## Small ribosomal subunit protein uS9 (rps-16) in Neurospora crassa

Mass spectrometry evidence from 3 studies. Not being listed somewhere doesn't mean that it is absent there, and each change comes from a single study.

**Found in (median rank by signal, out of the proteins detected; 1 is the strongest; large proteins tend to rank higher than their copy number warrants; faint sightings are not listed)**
• cultured cells; rank 240 of 3200 (2 studies, 61 to 410)
• conidia; rank 630 of 3600 (1 study)
• mycelium; rank 670 of 3600 (1 study)